**Tyrosine (entries 1 to 259 of 1039)**

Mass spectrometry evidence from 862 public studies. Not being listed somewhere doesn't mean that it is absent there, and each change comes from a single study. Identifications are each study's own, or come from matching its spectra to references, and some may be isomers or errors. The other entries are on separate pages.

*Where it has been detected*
blood plasma (Homo sapiens) [85 studies]
blood serum (Homo sapiens) [42 studies]
liver (Mus musculus) [42 studies]
blood serum (Mus musculus) [39 studies]
blood plasma (Mus musculus) [31 studies]
feces (Mus musculus) [24 studies]
urine (Homo sapiens) [23 studies]
feces (Homo sapiens) [22 studies]
heart (Mus musculus) [20 studies]
cultured cells (Escherichia coli) [12 studies]
kidney (Mus musculus) [12 studies]
cecal contents (Mus musculus) [11 studies]
skeletal muscle (Mus musculus) [11 studies]
brain (Mus musculus) [10 studies]
lung (Mus musculus) [9 studies]
infected red blood cells (Plasmodium falciparum with Homo sapiens) [9 studies]
cecum (Mus musculus) [8 studies]
bone marrow-derived macrophages (Mus musculus) [8 studies]
gastrocnemius muscle (Mus musculus) [8 studies]
blood plasma (Rattus norvegicus) [8 studies]
liver (Rattus norvegicus) [8 studies]
cerebrospinal fluid (Homo sapiens) [7 studies]
K562 cells (Homo sapiens) [7 studies]
feces (microbial community with Homo sapiens) [7 studies]
stool (Homo sapiens) [6 studies]
MDA-MB-231 cells (Homo sapiens) [6 studies]
liver (Homo sapiens) [6 studies]
red blood cells (Homo sapiens) [6 studies]
hippocampus (Mus musculus) [6 studies]
cultured cells (Saccharomyces cerevisiae) [6 studies]
saliva (Homo sapiens) [5 studies]
MCF-7 cells (Homo sapiens) [5 studies]
CD8 T cells (Mus musculus) [5 studies]
urine (Mus musculus) [5 studies]
cerebrospinal fluid (Mus musculus) [5 studies]
spleen (Mus musculus) [5 studies]
skeletal muscle (Bos taurus) [4 studies]
breast milk (Homo sapiens) [4 studies]
blood (Homo sapiens) [4 studies]
left ventricle (Homo sapiens) [4 studies]
leaf (Lactuca sativa) [4 studies]
fetal brain (Mus musculus) [4 studies]
small intestine (Mus musculus) [4 studies]
blood serum (Rattus norvegicus) [4 studies]
hippocampus (Rattus norvegicus) [4 studies]
feces (Acinonyx jubatus) [3 studies]
whole body (Drosophila melanogaster) [3 studies]
HEK293T cells (Homo sapiens) [3 studies]
sputum (Homo sapiens) [3 studies]
A549 cells (Homo sapiens) [3 studies]
fetal liver (Mus musculus) [3 studies]
brown adipose tissue (Mus musculus) [3 studies]
retina (Mus musculus) [3 studies]
quadriceps muscle (Mus musculus) [3 studies]
colon (Mus musculus) [3 studies]
cortex (Mus musculus) [3 studies]
heart (Rattus norvegicus) [3 studies]
fruit (Solanum lycopersicum) [3 studies]
cultured cells (Streptococcus mutans) [3 studies]
seawater (microbial community) [3 studies]
feces (microbial community with Mus musculus) [3 studies]
fruit (Ananas comosus) [2 studies]
seedling (Arabidopsis thaliana) [2 studies]
whole plant (Arabidopsis thaliana) [2 studies]
leaf (Arabidopsis thaliana) [2 studies]
cheese (Bos taurus) [2 studies]
muscle (Bos taurus) [2 studies]
uterine fluid (Bos taurus) [2 studies]
whole animal (Caenorhabditis elegans) [2 studies]
L1 larva (Caenorhabditis elegans) [2 studies]
tea leaf (Camellia sinensis) [2 studies]
blood serum (Canis lupus familiaris) [2 studies]
duodenum (Canis lupus familiaris) [2 studies]
ileum (Canis lupus familiaris) [2 studies]
colon (Canis lupus familiaris) [2 studies]
rectum (Canis lupus familiaris) [2 studies]
feces (Ceratotherium simum simum) [2 studies]
larva (Danio rerio) [2 studies]
liver (Danio rerio) [2 studies]
head (Drosophila melanogaster) [2 studies]
cultured cells (Fusobacterium nucleatum) [2 studies]
egg white (Gallus gallus) [2 studies]
breast cancer cell lines (Homo sapiens) [2 studies]
kidney cancer cell lines (Homo sapiens) [2 studies]
liver cancer cell lines (Homo sapiens) [2 studies]
prostate cancer cell lines (Homo sapiens) [2 studies]
pancreas (Homo sapiens) [2 studies]
MDA-MB-468 cells (Homo sapiens) [2 studies]
AML cell lines (Homo sapiens) [2 studies]
vitreous humor (Homo sapiens) [2 studies]
fibroblasts (Homo sapiens) [2 studies]
pluripotent stem cells (Homo sapiens) [2 studies]
induced neurons (Homo sapiens) [2 studies]
skeletal muscle (Homo sapiens) [2 studies]
PC-3 cells (Homo sapiens) [2 studies]
multiple myeloma cells (Homo sapiens) [2 studies]
platelets (Homo sapiens) [2 studies]
CAR T cells (Homo sapiens) [2 studies]
HT-1080 cells (Homo sapiens) [2 studies]
U2OS cells (Homo sapiens) [2 studies]
BT-474 cells (Homo sapiens) [2 studies]
A375 cells (Homo sapiens) [2 studies]
right ventricle (Homo sapiens) [2 studies]
cerebellum (Homo sapiens) [2 studies]
HEK293 cells (Homo sapiens) [2 studies]
SEM cells (Homo sapiens) [2 studies]
beer (Hordeum vulgare) [2 studies]
embryo (Hordeum vulgare) [2 studies]
cecal contents (Mesocricetus auratus) [2 studies]
placenta (Mus musculus) [2 studies]
fetal intestine (Mus musculus) [2 studies]
maternal and fetal samples (Mus musculus) [2 studies]
bone marrow (Mus musculus) [2 studies]
soleus muscle (Mus musculus) [2 studies]
blood (Mus musculus) [2 studies]
small intestine contents (Mus musculus) [2 studies]
cecal contents (Mus musculus with Clostridium sporogenes) [2 studies]
feces (Mus musculus with Clostridium sporogenes) [2 studies]
urine (Mus musculus with Clostridium sporogenes) [2 studies]
heart ventricle (Mus musculus) [2 studies]
CD4+ T cells (Mus musculus) [2 studies]
macrophages (Mus musculus) [2 studies]
peritoneal macrophages (Mus musculus) [2 studies]
cerebral cortex (Mus musculus) [2 studies]
microglia (Mus musculus) [2 studies]
colon contents (Mus musculus) [2 studies]
frontal cortex (Mus musculus) [2 studies]
leaf (Oryza sativa) [2 studies]
grain (Oryza sativa) [2 studies]
cecum (Rattus norvegicus) [2 studies]
feces (Rattus norvegicus) [2 studies]
hypothalamus (Rattus norvegicus) [2 studies]
brain (Rattus norvegicus) [2 studies]
right ventricle (Rattus norvegicus) [2 studies]
lung (Rattus norvegicus) [2 studies]
cultured cells (Salmonella enterica) [2 studies]
fruit (Solanum melongena) [2 studies]
cultured cells (Staphylococcus aureus) [2 studies]
wine (Vitis vinifera) [2 studies]
kernel (Zea mays) [2 studies]
coastal seawater (microbial community) [2 studies]
sea ice (microbial community) [2 studies]
surface seawater (microbial community) [2 studies]
cultured cells (Acinetobacter johnsonii) [1 study]
cultured cells (Acinetobacter radioresistens) [1 study]
eggs (Aedes albopictus) [1 study]
mushroom (Agaricus subrufescens) [1 study]
bulb (Allium cepa) [1 study]
onion (Allium cepa) [1 study]
edible part (Allium cepa) [1 study]
bulb (Allium sativum) [1 study]
edible part (Allium sativum) [1 study]
herb (Anethum graveolens) [1 study]
bile (Animalia) [1 study]
whole animal (Aphaenogaster picea) [1 study]
whole body (Apis mellifera) [1 study]
gut (Apis mellifera) [1 study]
brain (Apis mellifera) [1 study]
stalk (Apium graveolens) [1 study]
shoot (Arabidopsis thaliana) [1 study]
seedling shoots (Arabidopsis thaliana) [1 study]
inflorescence (Arabidopsis thaliana) [1 study]
root (Arabidopsis thaliana) [1 study]
seed (Arachis hypogaea) [1 study]
mixed tissues (Ardisia japonica) [1 study]
cultured cells (Auxenochlorella protothecoides) [1 study]
gallbladder (Aves) [1 study]
merozoites (Babesia divergens) [1 study]
cultured cells (Bacillus subtilis) [1 study]
cultured cells (Bacteria) [1 study]
cultured cells (Bacteroides fragilis) [1 study]
cultured cells (Bacteroides thetaiotaomicron) [1 study]
gill (Bathymodiolus puteoserpentis) [1 study]
cultured cells (Beauveria bassiana) [1 study]
edible part (Beta vulgaris) [1 study]
buffalo jerky (Bison bison with Piper nigrum) [1 study]
silkworm (Bombyx mori) [1 study]
blood serum (Bos indicus) [1 study]
beef jerky (Bos taurus) [1 study]
beef muscle (Bos taurus) [1 study]
beef (Bos taurus) [1 study]
sausage (Bos taurus with Sus scrofa) [1 study]
ground meat (Bos taurus) [1 study]
yogurt (Bos taurus) [1 study]
adipose tissue (Bos taurus) [1 study]
blood serum (Bos taurus) [1 study]
blood plasma (Bos taurus) [1 study]
leaf (Brassica juncea) [1 study]
hypocotyl explant (Brassica napus) [1 study]
root (Brassica napus with Plasmodiophora brassicae) [1 study]
seedling (Brassica napus with Plasmodiophora brassicae) [1 study]
leaf (Brassica oleracea) [1 study]
cauliflower (Brassica oleracea) [1 study]
Brussels sprout (Brassica oleracea) [1 study]
cabbage (Brassica rapa) [1 study]
tea leaf (Camellia sinensis with Jasminum sambac) [1 study]
green tea (Camellia sinensis) [1 study]
white tea (Camellia sinensis) [1 study]
processed tea leaf (Camellia sinensis) [1 study]
cultured cells (Candida albicans) [1 study]
biceps femoris muscle (Canis lupus familiaris) [1 study]
long digital extensor muscle (Canis lupus familiaris) [1 study]
MDCK cells (Canis lupus familiaris) [1 study]
blood plasma (Canis lupus familiaris) [1 study]
seed (Cannabis sativa) [1 study]
blood plasma (Capra hircus) [1 study]
milk (Capra hircus) [1 study]
fruit (Capsicum annuum) [1 study]
green chili pepper (Capsicum annuum) [1 study]
edible part (Capsicum annuum) [1 study]
whole larvae (Centroptilum triangulifer) [1 study]
protonema (Ceratodon purpureus) [1 study]
hemolymph (Cherax tenuimanus) [1 study]
cultured cells (Chlamydomonas reinhardtii) [1 study]
fruit flesh (Citrus reticulata) [1 study]
budwood (Citrus sinensis) [1 study]
leaf (Citrus sinensis) [1 study]
fruit juice (Citrus sinensis) [1 study]
orange (Citrus sinensis) [1 study]
fruit peel (Citrus x meyeri) [1 study]
fruit peel (Citrus x paradisi) [1 study]
fruit peel (Citrus x sinensis) [1 study]
fish muscle (Clupea harengus) [1 study]
coconut (Cocos nucifera) [1 study]
root (Colocasia esculenta) [1 study]
plant tissue (Coptis chinensis) [1 study]
mother bulb (Corydalis yanhusuo) [1 study]
son bulb (Corydalis yanhusuo) [1 study]
fruit (Cucumis melo) [1 study]
pickles (Cucumis sativus) [1 study]
fruit (Cucumis sativus) [1 study]
root (Cynodon transvaalensis with Belonolaimus longicaudatus) [1 study]
whole larva (Danio rerio) [1 study]
embryo (Danio rerio) [1 study]
brain (Danio rerio) [1 study]
eye (Danio rerio) [1 study]
fin (Danio rerio) [1 study]
heart (Danio rerio) [1 study]
intestine (Danio rerio) [1 study]
muscle (Danio rerio) [1 study]
blood serum (Danio rerio) [1 study]
carrot juice (Daucus carota) [1 study]
root (Daucus carota) [1 study]
carrot (Daucus carota) [1 study]
edible part (Daucus carota) [1 study]
blood serum (Diceros bicornis) [1 study]
larva (Drosophila melanogaster) [1 study]
whole body (Drosophila pseudoobscura) [1 study]
whole body (Drosophila sechellia) [1 study]
whole body (Drosophila simulans) [1 study]
larva (Duponchelia fovealis) [1 study]
larva (Duponchelia fovealis with Beauveria bassiana) [1 study]
cultured cells (Eggerthella lenta) [1 study]
blood plasma (Equus caballus) [1 study]
feces (Felis catus) [1 study]
fruit (Ficus carica) [1 study]
fruit (Fragaria x ananassa) [1 study]
cultured cells (Fragilariopsis cylindrus) [1 study]
fish muscle (Gadus morhua) [1 study]